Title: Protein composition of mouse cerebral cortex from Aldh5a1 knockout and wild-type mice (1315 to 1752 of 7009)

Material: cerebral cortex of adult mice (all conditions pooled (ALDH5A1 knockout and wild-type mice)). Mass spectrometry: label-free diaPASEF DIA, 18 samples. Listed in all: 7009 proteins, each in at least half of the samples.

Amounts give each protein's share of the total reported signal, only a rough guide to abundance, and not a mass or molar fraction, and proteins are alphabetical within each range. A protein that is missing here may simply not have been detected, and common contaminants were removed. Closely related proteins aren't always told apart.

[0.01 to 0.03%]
Abhd16a; Abhd6; Abi1; Abr; Acad9; Acot1; Acp2; Acsf2; Acta1; Actl6b; Actn2; Actr10; Adam22; Adgrl2; Afdn.
Ahsa1; Akap7; Anp32e; Anxa3; Ap3d1; Ap3s1; Apba1; Apoa2; Arf6; Arfgap2; Arfgef2; Asap2; Atcay; Atp12a; Atp6v0c.
Atxn2l; Blvra; Bphl; Bub3; Cacna2d3; Cacng8; Cacybp; Camk2d; Caskin1; Casp3; Cd99l2; Celf4; Chp1; Clns1a; Cnksr2.
Cntnap1; Coasy; Cops4; Cops6; Cops7a; Coro7; Crtac1; Cse1l; Csnk1d; Csnk2a1; Ctnnd2; Cul9; Dctn6; Ddost; Dlat.
Dnaja3; Dnajb11; Dnm2; Eci1; Ehd1; Eif1ax; Eif3b; Eif3l; Eif4a1; Elavl3; Emc4; Enoph1; Enpep; Eny2; Epb41l2.
Epm2aip1; Erc1; Erp29; Ezr; Faf2; Fam169a; Farsa; Fbxl16; Fcho2; Fermt2; Flot1; Flot2; Fsd1; Fundc2; Gabrb2.
Gad2; Ganab; Gas7; Gcdh; Gm20521; Gm49486; Gmps; Gng10; Gnl1; Gpc1; Gpx4; Grhpr; Grk2; Grpel1; Gsk3a.
Gspt2; H2bc21; Hacd3; Hars1; Hccs; Hepacam; Hint2; Hmgb2; Hnrnph3; Hnrnpul1; Hp1bp3; Hpcal1; Hspa1l; Htt; Iglon5.
Inpp1; Ipcef1; Iqsec2; Isyna1; Itm2b; Itsn1; Kcnab2; Kcnd2; Kctd12; Kgd4; Kif21b; Klc1; Klhl12; Letm1; Lman2.
Lsm12; Lypla2; Lzts1; M6pr; Macrod2; Macroh2a1; Madd; Mag; Map2k4; Map7d3; Mapk10; Mapk8; Mapk8ip1; Mark1; Mark2.
Mat2b; Mff; Mid1; Mob4; Mog; Mt-Cyb; Mtfp1; Mtx1; Myh9; Naa15; Nae1; Nans; Naxd; Naxe; Ndufa6.
Ndufb8; Ndufb9; Ndufv3; Nedd4; Nenf; Nfu1; Nlgn1; Nlgn2; Nlgn3; Nln; Nploc4; Nrdc; Nrxn1; Nt5c; Ntrk3.
Nudc; Nudt4; Osbpl1a; Oxsr1; Pa2g4; Pacs1; Pak2; Pcdhga11; Pclo; Pde2a; Pef1; Pepd; Pex5l; Pfkl; Pgm1.
Pip4k2c; Plaa; Plbd2; Plpbp; Plppr2; Plppr4; Plxna1; Pmpcb; Ppm1a; Ppp2r5d; Prep; Prkce; Prkg2; Prnp; Psmb3.
Psmd12; Psmd8; Psmd9; Psmf1; Pycr2; Rab21; Rab3gap2; Rab6a; Rabl3; Rad23a; Rala; Rars1; Rbbp4; Rbbp9; Rbm3.
Rcan1; Reep2; Rhot1; Rims1; Rnpep; Rpl35a; Rps24; RTRAF; Ruvbl1; S100a10; Sar1b; Scarb2; Scn2b; Sec11c; Sf3b2.
Sf3b3; Sh3gl1; Sh3glb1; Shmt2; Slc2a3; Slc7a5; Snrpa1; Snrpb; Snrpd2; Snrpd3; Snx12; Srgap2; Stam; Synm; Synpr.
Tf; Thrap3; Timm8a1; Tm9sf3; Tmem35a; Tmsb4x; Tmx2; Tmx3; Tollip; Tpd52; Tpr; Tra2a; Tra2b; Trappc1; Trim9.
Trnt1; Tsg101; Tubgcp6; Txn2; U2af1; U2surp; Ubl4a; Uchl5; Ufd1; Uqcrh; Uso1; Vmp1; Vps25; Vps26a; Vps33a.
Vps45; Wasf1; Wdr54; Wdr77; Zfp91; Znf326.

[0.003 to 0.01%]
Acadvl; Acox1; Acsl5; Anxa2; Ap3s2; Apmap; Araf; Arf4; Arhgap10; Atp8a1; Bag6; Bcl2l13; Blvrb; Btbd8; Camsap3; Cbr3.
Cd34; Chchd6; Chmp1b2; Chmp3; Chmp5; Ciapin1; Clint1; Clpp; Cmpk2; Cnpy2; Cntnap2; Cops3; Cops8; Copz1; Csnk1e; Ddx6.
Dnm3; Dock3; Dpp3; Dtd1; Eif4g1; Emc6; Epn1; Erc2; Ergic1; Erlin2; Exog; Fam241b; Ggt7; Gk; Glrx3; Glrx5.
Gng13; Gorasp2; Gpx1; Gripap1; Gtf2a1; Gucy1a2; Hdhd2; Hibadh; Hint3; Hm13; Hnrnpll; Igsf8; Ilf2; Ilf3; Ipo7; Irgq.
Kalrn; Klc2; Kpna3; Larp1; Lars1; Lmo7; Lsm7; Mccc1; Metap2; Mien1; Mras; Mrps17; Mrps22; Mt1; Mthfd1; Myo18a.
Nampt; Ncam2; Ndufb11; Necab1; Neo1; Nif3l1; Nrxn2; Numb; Nutf2; Pafah1b3; Pcca; Pfdn2; Pfdn6; Pitpnm1; Plxna2; Pmm1.
Ppif; Ppil1; Ppp2r2d; Ppp6r2; Prepl; Prpsap1; Ptms; Ptpra; Rab39b; Rab3b; Rab4b; Rcn2; Relch; Rer1; Rnh1; Rtcb.
Scamp3; Sec24c; Sec31a; Septin2; Sestd1; Sf3b1; Sgtb; Slc1a3; Slc23a2; Slc4a8; Snap29; Snph; Sorbs2; Srpk2; Ssb; Stk39.
Stx2; Sugt1; Synj2bp; Tbc1d10b; Thumpd1; Timm9; Tiprl; Tomm40; Twf2; U2af2; Uba3; Ube2o; Ubl5; Ufm1; Usp14; Vat1.
Wdr37; Yipf5; Ykt6.